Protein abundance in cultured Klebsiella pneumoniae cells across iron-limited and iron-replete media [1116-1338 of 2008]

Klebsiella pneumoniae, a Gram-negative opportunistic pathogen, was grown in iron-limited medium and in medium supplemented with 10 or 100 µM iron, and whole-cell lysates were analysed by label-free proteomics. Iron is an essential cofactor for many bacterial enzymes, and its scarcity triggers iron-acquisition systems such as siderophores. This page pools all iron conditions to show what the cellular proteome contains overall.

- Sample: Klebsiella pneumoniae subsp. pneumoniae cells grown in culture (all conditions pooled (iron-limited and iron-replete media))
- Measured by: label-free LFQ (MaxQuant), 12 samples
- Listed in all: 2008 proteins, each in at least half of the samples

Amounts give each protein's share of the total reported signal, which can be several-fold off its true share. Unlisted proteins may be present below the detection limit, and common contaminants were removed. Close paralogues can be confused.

rank,gene,description,abundance (ppm)
1116,birA,Bifunctional ligase/repressor BirA,66
1117,sodC,Superoxide dismutase [Cu-Zn],66
1118,KPN_02024,Inner membrane protein,65
1119,ptsP,Phosphoenolpyruvate-dependent phosphotransferase system,65
1120,KPN_02997,Aspartyl/asparaginy/proline hydroxylase domain-containing protein,65
1121,yqjH,"Enzyme, ferredoxin reductase-like, FAD-linked, NADP-linked",65
1122,ycbX,Fe-S protein,65
1123,smpB,SsrA-binding protein,65
1124,yhaJ,Transcriptional regulator (LysR family),65
1125,kup,Low affinity potassium transport system protein Kup,65
1126,ruvA,Holliday junction branch migration complex subunit RuvA,65
1127,gcvH,Glycine cleavage system H protein,64
1128,fruB,Multiphosphoryl transfer protein,64
1129,ybhG,Uncharacterized protein,64
1130,iclR,Repressor of aceBA operon,64
1131,galT,Galactose-1-phosphate uridylyltransferase,64
1132,nagZ,Beta-hexosaminidase,63
1133,deoA,Thymidine phosphorylase,63
1134,gntT,High-affinity gluconate permease in GNT I system (GntP family),63
1135,ynhG,ATP synthase subunit,63
1136,ycaJ,Replication-associated recombination protein A,63
1137,malE,Maltodextrin-binding protein,63
1138,sbcC,Nuclease SbcCD subunit C,63
1139,malQ,4-alpha-glucanotransferase,63
1140,yjbR,Protein yjbR,63
1141,ygdI,Lipoprotein YgdI/YgdR-like SH3-like domain-containing protein,62
1142,ymbA,ABC-type transport auxiliary lipoprotein component domain-containing protein,62
1143,yhjG,AsmA domain-containing protein,62
1144,KPN_01658,Glyoxalase-like domain-containing protein,62
1145,kefA,Component of the MscS mechanosensitive channel,62
1146,yaeP,UPF0253 protein KPN_00203,62
1147,pth,Peptidyl-tRNA hydrolase,61
1148,aroD,3-dehydroquinate dehydratase,61
1149,cdh,CDP-diacylglycerol pyrophosphatase,61
1150,tsaD,tRNA N6-adenosine threonylcarbamoyltransferase,61
1151,yecA,YecA family protein,61
1152,KPN_02450,diguanylate cyclase,61
1153,yajO,NAD(P)H-dependent xylose reductase,61
1154,gabT,5-aminovalerate transaminase,61
1155,nuoA,NADH-quinone oxidoreductase subunit A,60
1156,KPN_00637,Kinase,60
1157,KPN_04736,Cation efflux system protein CusA,60
1158,dsbC,Thiol:disulfide interchange protein,60
1159,yicH,AsmA domain-containing protein,60
1160,cfa,Cyclopropane fatty acyl phospholipid synthase,60
1161,KPN_00639,Autoinducer 2 import system permease protein LsrD,60
1162,yieN,2-component regulator,60
1163,yhjE,Transport protein,60
1164,nfo,Probable endonuclease 4,59
1165,trmB,tRNA (guanine-N(7)-)-methyltransferase,59
1166,KPN_00620,Short-chain alcohol dehydrogenase,59
1167,yjeE,tRNA threonylcarbamoyladenosine biosynthesis protein TsaE,59
1168,sufI,Cell division protein FtsP,59
1169,mepA,Penicillin-insensitive murein endopeptidase,59
1170,ubiB,Probable protein kinase UbiB,59
1171,ssuE,NAD(P)H-dependent FMN reductase,59
1172,djlA,Co-chaperone protein DjlA,59
1173,mdaB,NADPH:quinone oxidoreductase MdaB,58
1174,ybgF,Cell division coordinator CpoB,58
1175,amiC,N-acetylmuramoyl-L-alanine amidase AmiC,58
1176,yedD,Lipoprotein,57
1177,ybiV,"Conserved protein, phophatase-like domain",57
1178,KPN_02350,Mce/MlaD domain-containing protein,57
1179,galP,Galactose-proton symport of transport system,57
1180,KPN78578_10500,UPF0502 protein KPN78578_10500,57
1181,mtlD,Mannitol-1-phosphate 5-dehydrogenase,57
1182,tolA,Cell envelope integrity inner membrane protein TolA,57
1183,KPN78578_12530,UPF0509 protein KPN78578_12530,57
1184,gntR,HTH-type transcriptional regulator GntR,57
1185,cyaY,Iron-sulfur cluster assembly protein CyaY,56
1186,cydD,"ATP-binding component of cytochrome-related transport, Zn sensitive",56
1187,rlmG,Ribosomal RNA large subunit methyltransferase G,56
1188,gloB,Hydroxyacylglutathione hydrolase,56
1189,glpE,Thiosulfate sulfurtransferase GlpE,56
1190,tmk,Thymidylate kinase,56
1191,pxpA,5-oxoprolinase subunit A,56
1192,KPN_01119,"Transcriptional regulator, sorC family",56
1193,ycfH,Hydrolase,56
1194,tatA,Sec-independent protein translocase protein TatA,56
1195,minC,Probable septum site-determining protein MinC,56
1196,lacZ2,Beta-galactosidase 2,56
1197,secG,Protein-export membrane protein SecG,56
1198,waaF,Lipopolysaccharide heptosyltransferase 2,56
1199,yqaB,Phosphatase,56
1200,nagC,Transcriptional repressor of genes for catabolic enzyme (NagC/XylR (ROK) family),55
1201,KPN_02279,Cold shock protein E,55
1202,yjfQ,DEOR-type transcriptional regulator,55
1203,ispH,4-hydroxy-3-methylbut-2-enyl diphosphate reductase,55
1204,pdhR,Pyruvate dehydrogenase complex repressor,55
1205,KPN_01050,Cysteine hydrolase,55
1206,KPN_04038,Acetyltransferase,55
1207,mogA,Molybdopterin adenylyltransferase,54
1208,cchA,Bacterial microcompartment shell protein EutM,54
1209,ygaD,Competence damage-inducible protein A,54
1210,thiL,Thiamine-monophosphate kinase,54
1211,KPN78578_09190,UPF0434 protein KPN78578_09190,54
1212,trpR,Trp operon repressor,54
1213,ybeB,Ribosomal silencing factor RsfS,54
1214,rlmM,Ribosomal RNA large subunit methyltransferase M,54
1215,KPN_01138,Cupin type-2 domain-containing protein,54
1216,yjgQ,"Transmembrane protein, transport",54
1217,aes,Acetyl esterase,53
1218,nfi,Endonuclease V,53
1219,yfcG,glutathione transferase,53
1220,yiiD,Probable acyltransferase FabY,53
1221,proP,Proline/betaine transporter,53
1222,prpR,"Helix-turn-helix, Fis-type",53
1223,yrfF,Dehydrogenase,53
1224,ggt,Glutathione hydrolase proenzyme,52
1225,hrpB,"Helicase, ATP-dependent",52
1226,yfbT,Phosphatase,52
1227,ygdR,Lipoprotein YgdI/YgdR-like SH3-like domain-containing protein,52
1228,ung,Uracil-DNA glycosylase,52
1229,wzb,protein-tyrosine-phosphatase,52
1230,dacB,"D-alanyl-D-alanine carboxypeptidase, fraction B penicillin-binding protein 4",51
1231,ybgJ,Carboxylase,51
1232,ftsN,Cell division protein FtsN,51
1233,lexA,LexA repressor,51
1234,ychN,Protein YchN,51
1235,eco,Ecotin,51
1236,ycjG,Dipeptide epimerase,51
1237,pcp,Pyrrolidone-carboxylate peptidase,51
1238,yhhK,PanD regulatory factor,51
1239,KPN_03272,Aldo/keto reductase,50
1240,nagD,Ribonucleotide monophosphatase NagD,50
1241,KPN_01181,DinI-like protein,50
1242,rpoE,ECF RNA polymerase sigma-E factor,50
1243,yfcH,"Cell division inhibitor, NAD(P)-binding",50
1244,KPN_01842,Uncharacterized oxidoreductase YghA,50
1245,KPN_01701,"Bacterial regulatory protein, DeoR",49
1246,tsaC,Threonylcarbamoyl-AMP synthase,49
1247,yddH,Enzyme,49
1248,aceB,Malate synthase,48
1249,yciA,Acyl-CoA thioester hydrolase YciA,48
1250,ybiK,Isoaspartyl peptidase,48
1251,folA,Dihydrofolate reductase,48
1252,corA,Magnesium transport protein CorA,48
1253,paaY,Phenylacetic acid degradation protein putative transferase,48
1254,mukF,Chromosome partition protein MukF,48
1255,yjbN,tRNA-dihydrouridine(20/20a) synthase,48
1256,ymfB,Phosphatase NudJ,48
1257,sixA,Phosphohistidine phosphatase,48
1258,KPN_03971,Glycosyltransferase,48
1259,bolA,DNA-binding transcriptional regulator BolA,48
1260,msrP,Protein-methionine-sulfoxide reductase catalytic subunit MsrP,47
1261,speG,Spermidine N(1)-acetyltransferase,47
1262,murB,UDP-N-acetylenolpyruvoylglucosamine reductase,47
1263,KPN_01537,Transcriptional repressor (IclR family),47
1264,KPN_00489,Citrate synthase,47
1265,yecS,L-cystine transport system permease protein TcyL,47
1266,cytR,"Regulator for deo operon, udp, cdd, tsx, nupC, and nupG",47
1267,yedI,Transmembrane protein,47
1268,folP,Dihydropteroate synthase,46
1269,ibpA,Small heat shock protein IbpA,46
1270,KPN_00488,5-hydroxyisourate hydrolase,46
1271,pcm,Protein-L-isoaspartate O-methyltransferase,46
1272,avtA,Valine--pyruvate transaminase,46
1273,KPN_00628,3-phytase,46
1274,rpoN,RNA polymerase sigma-54 factor,46
1275,ubiH,2-octaprenyl-6-methoxyphenyl hydroxylase,46
1276,yafD,UPF0294 protein KPN_00224,46
1277,rpsV,Stationary-phase-induced ribosome-associated protein,46
1278,yhbW,Luciferase-like monooxygenase,46
1279,rluC,Pseudouridine synthase,46
1280,glnG,DNA-binding transcriptional regulator NtrC,46
1281,gppA,"Guanosine-5'-triphosphate,3'-diphosphate pyrophosphatase",46
1282,queC,7-cyano-7-deazaguanine synthase,46
1283,KPN_01613,DUF4177 domain-containing protein,45
1284,lplA,Lipoate-protein ligase A,45
1285,ybbK,Protein QmcA,45
1286,glnP,Glutamine transport system permease protein GlnP,45
1287,ybgK,Carboxylase,45
1288,mrdA,"Peptidoglycan D,D-transpeptidase MrdA",45
1289,helD,DNA 3'-5' helicase,45
1290,ygfY,FAD assembly factor SdhE,45
1291,cobB,NAD-dependent protein deacylase,45
1292,ybaL,Transport protein,45
1293,ybdG,Mechanosensing system component YbdG,45
1294,yqcA,Flavodoxin,45
1295,glpR,Repressor of the glp operon,45
1296,mtfA,Mlc titration factor A,44
1297,KPN_01189,Antibiotic biosynthesis monooxygenase,44
1298,yfgC,Beta-barrel assembly-enhancing protease,44
1299,emrA,Multidrug resistance secretion protein,44
1300,KPN_02091,Metal-dependent amidase/aminoacylase/carboxypeptidase,44
1301,yeiR,Enzyme,44
1302,plsC,1-acyl-sn-glycerol-3-phosphate acyltransferase,44
1303,betB,Betaine aldehyde dehydrogenase,44
1304,aspA,Aspartate ammonia-lyase,44
1305,KPN_01687,Dehydrogenase,44
1306,rsmA,Ribosomal RNA small subunit methyltransferase A,44
1307,bioA,Adenosylmethionine-8-amino-7-oxononanoate aminotransferase,44
1308,ubiF,"2-octaprenyl-3-methyl-6-methoxy-1,4-benzoquinol hydroxylase",43
1309,fadE,Acyl-coenzyme A dehydrogenase,43
1310,xylR,Xylose operon regulatory protein,43
1311,cysU,Sulfate transport system permease protein CysT,43
1312,sspB,Stringent starvation protein B,43
1313,nhoA,N-hydroxyarylamine O-acetyltransferase,43
1314,zapD,Cell division protein ZapD,43
1315,garR,2-hydroxy-3-oxopropionate reductase,43
1316,lgt,Phosphatidylglycerol--prolipoprotein diacylglyceryl transferase,43
1317,KPN_02089,Dehydrogenase,43
1318,glnQ,Glutamine ABC transporter ATP-binding component,42
1319,sohB,Peptidase,42
1320,phoR,Phosphate regulon sensor protein PhoR,42
1321,dsbG,Thiol:disulfide interchange protein,42
1322,mviM,NAD(P)-binding virulence factor,42
1323,csdA,cysteine desulfurase,41
1324,KPN_03848,Phenolic acid decarboxylase,41
1325,yliC,Glutathione transport system permease protein GsiC,41
1326,tehB,Methyltransferase tellurite resistance,40
1327,pstB,ATP-binding component of high-affinity phosphate-specific transport system,40
1328,amiB,N-acetylmuramoyl-L-alanine amidase,40
1329,yigP,Ubiquinone biosynthesis accessory factor UbiJ,40
1330,ygcM,"6-carboxy-5,6,7,8-tetrahydropterin synthase",40
1331,KPN_03867,Glutathione S-transferase,40
1332,yfhA,2-component transcriptional regulator,40
1333,r'rH,Purine nucleoside phosphorylase,40
1334,ytfP,Gamma-glutamylcyclotransferase family protein YtfP,39
1335,ygaC,DUF2002 family protein,39
1336,syd,Protein Syd,39
1337,yafC,Transcriptional regulator (LysR family),39
1338,betA,Choline dehydrogenase,39